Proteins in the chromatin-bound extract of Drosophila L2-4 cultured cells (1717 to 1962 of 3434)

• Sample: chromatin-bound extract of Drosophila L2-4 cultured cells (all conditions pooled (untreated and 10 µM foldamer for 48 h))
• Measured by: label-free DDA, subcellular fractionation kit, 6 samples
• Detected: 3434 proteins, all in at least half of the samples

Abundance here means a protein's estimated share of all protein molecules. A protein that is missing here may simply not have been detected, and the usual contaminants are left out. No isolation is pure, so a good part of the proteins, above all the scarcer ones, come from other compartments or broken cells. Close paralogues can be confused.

Calpain-A (CalpA): 20 ppm; GH07340p (Dmel\CG7556): 20 ppm; Dephospho-CoA kinase (Dpck): 20 ppm, found in 5 of 6; U5 small nuclear ribonucleoprotein 200 kDa helicase (Brr2): 20 ppm; RING-type E3 ubiquitin transferase (CYC4): 20 ppm; Cyclic AMP response element-binding protein B (CrebB): 20 ppm, found in 4 of 6; Cathepsin B1, isoform A (CtsB1): 20 ppm, found in 5 of 6; Protein suppressor of forked (su(f)): 19 ppm; Ubiquitin thioesterase otubain-like (CG4968): 19 ppm; Probable U3 small nucleolar RNA-associated protein 11 (CG1789): 19 ppm, found in 5 of 6; CCR4-NOT transcription complex subunit 9 (Rcd-1): 19 ppm, found in 5 of 6; RE28271p (Dmel\CG5726): 19 ppm, found in 5 of 6; Carbonyl reductase, isoform A (Dmel\CG11200): 19 ppm; E3 ubiquitin-protein ligase Bre1 (Bre1): 19 ppm; GH28815p (CG18238): 19 ppm, found in 5 of 6; CG15717-PA (Dmel\CG15717): 19 ppm; Neosin, isoform A (Neos): 19 ppm; Stromal interaction molecule homolog (Stim): 19 ppm; Glycerol-3-phosphate acyltransferase 4, isoform E (CG3209-RA): 19 ppm; GH07444p (Dmel\CG1309): 19 ppm, found in 5 of 6; Regulatory protein zeste (Dmel\CG3995): 19 ppm, found in 4 of 6; Cleavage stimulation factor 64 kD subunit (CstF-64): 19 ppm; Phospholipase A(2) (iPLA2-VIA): 19 ppm; LD10780p (Dmel\CG12325): 19 ppm, found in 5 of 6; ATP-dependent (S)-NAD(P)H-hydrate dehydratase (Naxd): 19 ppm, found in 4 of 6; serine C-palmitoyltransferase (lace): 19 ppm; Protein YIF1 (CG5484-RB): 19 ppm; N(6)-adenosine-methyltransferase MT-A70-like protein (Mettl3): 19 ppm; Phosphatidylinositol glycan anchor biosynthesis class T (PIG-T): 19 ppm.
Symplekin (Sym): 19 ppm; Endonuclease G inhibitor, isoform A (EndoGI): 19 ppm, found in 5 of 6; S-methyl-5'-thioadenosine phosphorylase (Mtap): 19 ppm, found in 5 of 6; CD2 antigen cytoplasmic tail-binding protein 2 homolog (holn1): 19 ppm, found in 5 of 6; Lamin-B receptor (LBR): 19 ppm, found in 3 of 6; 2-deoxy-D-ribose 5-phosphate aldolase (Dera): 19 ppm, found in 5 of 6; Pre-mRNA-processing factor 31 (Prp31): 19 ppm, found in 5 of 6; FI02011p (Dmel\CG7800): 19 ppm; tRNA-dihydrouridine(47) synthase (Dmel\CG10463): 18 ppm; BcDNA.GH02431 (Dic1): 18 ppm, found in 4 of 6; Uncharacterized protein, isoform A (Dmel\CG11180): 18 ppm, found in 5 of 6; Lipin isoform J (Lpin): 18 ppm; Syntaxin-5 (Syx5): 18 ppm; 60S ribosome subunit biogenesis protein NIP7 homolog (anon-WO0118547.410): 18 ppm; Integrator complex subunit 14 (IntS14): 18 ppm; Putative RNA-binding protein Alsin2 (Alsin2): 18 ppm, found in 4 of 6; Anamorsin homolog (CIAPIN1): 18 ppm, found in 5 of 6; P24-related-1, isoform A (p24-1): 18 ppm, found in 5 of 6; Mitochondrial import inner membrane translocase subunit Tim16 (blp): 18 ppm; Segment polarity protein dishevelled (dsh): 18 ppm; Hpr1 (Hpr1): 18 ppm; GH22341p (Dmel\CG13603): 18 ppm, found in 5 of 6; Nucleoporin Nup35 (Nup35): 18 ppm; AT19154p (Scox): 18 ppm; Sex-regulated protein janus-A (janA): 18 ppm, found in 4 of 6; Sin3A, isoform H (Sin3A): 18 ppm; Guanylate kinase (Dmel\CG11811): 18 ppm; Large ribosomal subunit protein mL45 (mRpL45): 18 ppm, found in 4 of 6; Prolyl 3-hydroxylase sudestada1 (sud1): 18 ppm.
HP1 and insulator partner protein 1, isoform B (HIPP1): 18 ppm; FI08810p (Dmel\CG11920): 18 ppm, found in 4 of 6; RE36966p (Dmel\CG7739): 18 ppm; Artemis, isoform A (Arts): 18 ppm; Endoribonuclease Dcr-2 (Dcr-2): 18 ppm; Trafficking protein particle complex subunit (Trs23): 18 ppm; Uncharacterized protein, isoform A (Dmel\CG3735): 18 ppm; LD19544p (Dmel\CG2608): 18 ppm; GH19585p (BcDNA:GH19585): 18 ppm, found in 5 of 6; Aps, isoform A (Aps): 18 ppm, found in 5 of 6; Beta-lactamase-like protein 2 homolog (CG12375): 18 ppm, found in 4 of 6; Mitochondrial ribosomal protein L38 (mRpL38): 18 ppm; Mitochondrial inner membrane protein Mpv17 (Mpv17): 18 ppm, found in 4 of 6; 39S ribosomal protein L30, mitochondrial (mRpL30): 18 ppm, found in 3 of 6; Zinc finger TRAF-type-containing protein 1 homolog (CG32486): 18 ppm, found in 4 of 6; COP9 signalosome complex subunit 7 (CSN7): 18 ppm, found in 4 of 6; Elongation factor Ts, mitochondrial (mEFTs): 18 ppm; Inosine triphosphate pyrophosphatase (CG8891): 18 ppm, found in 4 of 6; Receptor mediated endocytosis 8, isoform B (Rme-8): 17 ppm; Splicing factor U2af 38 kDa subunit (U2af38): 17 ppm, found in 4 of 6; Protein no-on-transient A (nonA-l): 17 ppm; MICOS complex subunit Mic60 (Mitofilin): 17 ppm; LD33178p (CG12258): 17 ppm, found in 5 of 6; Large ribosomal subunit protein uL13m (mRpL13): 17 ppm, found in 5 of 6; Uncharacterized protein, isoform B (Dmel\CG9641): 17 ppm; Uncharacterized protein, isoform D (CG4829-RA): 17 ppm; Dual specificity mitogen-activated protein kinase kinase dSOR1 (Dsor1): 17 ppm, found in 5 of 6; Queuine tRNA-ribosyltransferase accessory subunit 2 (CG3434): 17 ppm; FI11703p (vtd): 17 ppm.
Probable pseudouridine-5'-phosphatase (Gs1l): 17 ppm; peptidylprolyl isomerase (Dmel\CG3511): 17 ppm; Cyclin-dependent kinases regulatory subunit (Cks30A): 17 ppm, found in 5 of 6; Transcription termination factor 2 (lds): 17 ppm, found in 5 of 6; DNA topoisomerase 3-alpha (Top3alpha): 17 ppm; Drebrin-like protein (Abp1): 17 ppm; Probable RNA-binding protein CG14230 (CG14230): 17 ppm; RE01453p (Dmel\CG15211): 17 ppm, found in 4 of 6; Argonaute protein (AGO1): 17 ppm; AT13091p (rngo): 17 ppm, found in 5 of 6; RNA-binding motif protein 42 (Dmel\CG2931): 17 ppm, found in 5 of 6; Blocked early in transport 1, isoform A (Bet1): 17 ppm, found in 4 of 6; LD40707p (l(1)G0289): 17 ppm; Actin-related protein 2/3 complex subunit 5 (Arpc5): 17 ppm; Glycerol-3-phosphate dehydrogenase [NAD(+)], cytoplasmic (Gpdh1): 17 ppm, found in 5 of 6; Uncharacterized protein, isoform B (CK02656): 17 ppm; Acyl-coenzyme A oxidase 1 (Acox1): 17 ppm; Terminal uridylyltransferase Tailor (Tailor): 17 ppm, found in 4 of 6; Multidrug-Resistance like protein 1, isoform H (MRP): 17 ppm; Golgi to ER traffic protein 4 homolog (CG9853): 17 ppm, found in 5 of 6; Uncharacterized protein, isoform A (FCHo2): 17 ppm; GH08677p (nmd): 17 ppm; Mitochondrial 2-oxoglutarate/malate carrier protein (Dmel\CG1907): 17 ppm; Protein maelstrom (mael): 16 ppm; Probable 6-phosphogluconolactonase (Pgls): 16 ppm, found in 5 of 6; Ubiquinone biosynthesis O-methyltransferase, mitochondrial (Coq3): 16 ppm, found in 4 of 6; FI13061p (Dmel\CG18259): 16 ppm, found in 4 of 6; Oxysterol-binding protein (CG1513-RA): 16 ppm, found in 5 of 6; Inhibitor-2 (I-2): 16 ppm.
LD38689p (TTLL12): 16 ppm, found in 5 of 6; Enhancer of mRNA-decapping protein 4 homolog (Ge-1): 16 ppm; LD22456p (Dmel\CG2938): 16 ppm, found in 3 of 6; Something that sticks like glue, isoform A (snama): 16 ppm; tRNA (adenine(58)-N(1))-methyltransferase catalytic subunit TRMT61A (Dmel\CG14544): 16 ppm; GrpE protein homolog, mitochondrial (Roe1): 16 ppm; Probable tRNA N6-adenosine threonylcarbamoyltransferase (Tcs3): 16 ppm; rRNA biogenesis protein RRP36 (Dmel\CG8461): 16 ppm, found in 3 of 6; Transcriptional regulatory protein (Dmel\CG4957): 16 ppm, found in 5 of 6; Cytoplasmic FMR1-interacting protein (Cyfip): 16 ppm; Centromeric protein-C, isoform B (Cenp-C): 16 ppm, found in 4 of 6; Ubiquitin-conjugating enzyme E2 H (UbcE2H): 16 ppm, found in 5 of 6; BcDNA.GH11023 (Nulp1): 16 ppm; NOL1/NOP2/Sun domain family member 4 (l(2)10685): 16 ppm; Peptidylglycine alpha-hydroxylating monooxygenase (Phm): 16 ppm; Ubiquinol-cytochrome c reductase complex assembly factor 1 (Uqcc1): 16 ppm, found in 5 of 6; Hepatocyte growth factor-regulated tyrosine kinase substrate (Hrs): 16 ppm, found in 5 of 6; 28S rRNA (uridine-N(3))-methyltransferase (ptch): 16 ppm; Mitotic spindle assembly checkpoint protein MAD2A (mad2): 16 ppm; FI01414p (Mtr3): 16 ppm; Ferritin heavy chain (Fer1HCH): 16 ppm, found in 5 of 6; LD24677p (RalGPS): 16 ppm, found in 4 of 6; Dynactin subunit 1 (DCTN1-p150): 16 ppm; DNA polymerase alpha catalytic subunit (PolA1): 16 ppm; Mutagen-sensitive 101 (mus101): 16 ppm; LD28220p (CG14261): 16 ppm; Paxillin (Pax): 16 ppm; PITH domain-containing protein CG6153 (CG6153): 16 ppm, found in 5 of 6; Sulfurtransferase (Dmel\CG12279): 16 ppm, found in 5 of 6.
Multifunctional methyltransferase subunit TRM112-like protein (Trmt112): 16 ppm, found in 3 of 6; NADH dehydrogenase [ubiquinone] 1 beta subcomplex subunit 9 (ND-B22): 16 ppm, found in 4 of 6; Pre-mRNA-splicing factor SPF27 (BCAS2): 16 ppm; Tyrosine-protein kinase Src42A (Src42A): 16 ppm; Isochorismatase domain-containing protein 1 (Dmel\CG3663): 15 ppm, found in 5 of 6; non-specific serine/threonine protein kinase (sti): 15 ppm; Chromatin assembly factor 1, p180 subunit (Caf1-180): 15 ppm, found in 5 of 6; Secretory carrier-associated membrane protein (Scamp): 15 ppm, found in 5 of 6; Transcriptional regulator ATRX homolog (XNP): 15 ppm; DNA primase small subunit (Prim1): 15 ppm; GH12023p (Dmel\CG10286): 15 ppm; Small monomeric GTPase (Rap2l): 15 ppm, found in 5 of 6; Protein tramtrack, beta isoform (ttk): 15 ppm, found in 5 of 6; RE58433p (Creld): 15 ppm; Oxysterol-binding protein (Osbp): 15 ppm, found in 5 of 6; Phosducin-like protein 2 (PhLP2): 15 ppm, found in 5 of 6; Putative fatty acyl-CoA reductase CG8306 (CG8306): 15 ppm; Uncharacterized protein (BcDNA:RE11282): 15 ppm, found in 5 of 6; Mediator of RNA polymerase II transcription subunit 30 (MED30): 15 ppm, found in 5 of 6; Small ribosomal subunit protein mS26 (mRpS26): 15 ppm, found in 4 of 6; V-type proton ATPase subunit a (Vha100-1): 15 ppm; Elongator complex protein 5 (Elp5): 15 ppm; Small ribosomal subunit protein uS15m (bonsai): 15 ppm, found in 3 of 6; Ran-binding proteins 9/10 homolog (RanBPM): 15 ppm; FI19895p1 (RhoGAP16F): 15 ppm; Transcription factor Clamp (Clamp): 15 ppm; RE18415p (Dmel\CG5516): 15 ppm, found in 3 of 6; GM01152p (Dmel\CG3040): 15 ppm; Glucose-6-phosphate 1-dehydrogenase (G6pd): 15 ppm, found in 5 of 6.
BRCA1-associated protein (Dmel\CG5555): 15 ppm; AT07420p (Dmel\CG14480): 15 ppm, found in 4 of 6; D-aminoacyl-tRNA deacylase (Dtd): 15 ppm, found in 3 of 6; Splicing factor 3B subunit 4 (Spx): 15 ppm, found in 4 of 6; Succinate dehydrogenase cytochrome b560 subunit, mitochondrial (SdhC): 15 ppm, found in 5 of 6; FI24801p1 (kis): 15 ppm; Arouser, isoform C (aru): 15 ppm; LD23102p (zf30C): 15 ppm, found in 4 of 6; Bis(5-nucleosyl)-tetraphosphatase [asymmetrical] (Apf): 15 ppm, found in 5 of 6; LD37257p (RAF2): 15 ppm, found in 4 of 6; RNA polymerase II-associated protein 3 (spag): 15 ppm; SD19278p (Tim23): 15 ppm, found in 5 of 6; RING-type E3 ubiquitin transferase (CHIP): 15 ppm; GH12965p (Dmel\CG11127): 15 ppm, found in 5 of 6; Aldehyde oxidase 3, isoform A (AOX3): 15 ppm; Protein lin-54 homolog (mip120): 15 ppm; Ribosomal RNA-processing protein 42 (Rrp42): 15 ppm; Vacuolar fusion protein CCZ1 homolog (Ccz1): 15 ppm, found in 5 of 6; Glycine cleavage system H protein, mitochondrial (ppl): 15 ppm, found in 5 of 6; Liquid facets, isoform G (lqf): 15 ppm; Ketimine reductase mu-crystallin (Dmel\CG4872): 15 ppm, found in 4 of 6; Complex III subunit 8 (UQCR-Q): 14 ppm, found in 5 of 6; Lethal (3) 80Fj, isoform A (l(3)80Fj): 14 ppm; Tudor and KH domain-containing protein homolog (papi): 14 ppm; Nucleoporin Nup188 (Nup188): 14 ppm; YTH domain-containing protein 1 (Ythdc1): 14 ppm, found in 4 of 6; FI21235p1 (gi23171351): 14 ppm, found in 5 of 6; SET and MYND domain-containing protein 4 (BcDNA.LD29892): 14 ppm; Protein pelota (pelo): 14 ppm.
Glucosamine-6-phosphate deaminase (Gnpda): 14 ppm, found in 3 of 6; CG8326-PA (BEST:LD29336): 14 ppm, found in 4 of 6; PIH1 domain containing 1, isoform D (Pih1D1): 14 ppm, found in 3 of 6; Small ribosomal subunit protein bS6m (mRpS6): 14 ppm; LP05054p (Dmel\CG3702): 14 ppm; FI07666p (Dmel\CG5377): 14 ppm; Opossum, isoform A (opm): 14 ppm, found in 5 of 6; Tousled-like kinase, isoform I (tlk): 14 ppm; Unc-112-related protein (Fit1): 14 ppm; Laminin subunit alpha (LanA): 14 ppm; GIGYF family protein Gyf (Gyf): 14 ppm; REST corepressor (CoRest): 14 ppm; Glycosylphosphatidylinositol anchor attachment 1 (GAA1): 14 ppm, found in 4 of 6; Beta-alanine synthase (pyd3): 14 ppm, found in 4 of 6; Phosphoglucomutase 1 (Pgm1): 14 ppm, found in 5 of 6; Actin-related protein 10, isoform A (Arp10): 14 ppm; FI01127p (Vsx1): 14 ppm, found in 3 of 6; Low molecular weight phosphotyrosine protein phosphatase 1 (primo-1): 14 ppm, found in 3 of 6; Rho GTPase activating protein at 5A, isoform B (RhoGAP5A): 14 ppm; Mitochondrial ribosomal protein S9 (mRpS9): 14 ppm; Cullin 2, isoform A (Cul2): 14 ppm; Glutathione S transferase E12, isoform A (GstE12): 14 ppm; GH24315p (Dmel\CG11309): 14 ppm, found in 5 of 6; Heat shock protein 26 (Hsp26): 14 ppm; BCL7-like (BCL7-like): 14 ppm, found in 3 of 6; LEM domain-containing protein Bocksbeutel (bocks): 14 ppm, found in 4 of 6; Serine/threonine-protein phosphatase 4 regulatory subunit 3 (flfl): 14 ppm, found in 4 of 6; Pyrroline-5-carboxylate reductase (P5cr): 14 ppm, found in 5 of 6; Pipsqueak, isoform N (psq): 14 ppm.
Aminoacyl-tRNA hydrolase (CG17327-RA): 14 ppm, found in 3 of 6; Serine/threonine-protein kinase PAK mbt (mbt): 14 ppm; Tyrosine-protein kinase Abl (Abl): 14 ppm; FI07206p (PNKP): 14 ppm, found in 5 of 6; Lysosome-associated membrane glycoprotein 5 (Lamp1): 14 ppm, found in 3 of 6; LD24355p (Dmel\CG3163): 14 ppm, found in 3 of 6; FI01540p (Dmel\CG3594): 14 ppm, found in 3 of 6; MMS19 nucleotide excision repair protein (Mms19): 14 ppm, found in 4 of 6; LD05247p (Dmel\CG8839): 14 ppm; Double parked, isoform A (dup): 14 ppm; DNA-directed RNA polymerase subunit (Polr3A): 13 ppm; Nuclear protein localization protein 4 homolog (Npl4): 13 ppm; LD37516p (Dmel\CG11771): 13 ppm; 2,3-bisphosphoglycerate 3-phosphatase (Mipp2): 13 ppm.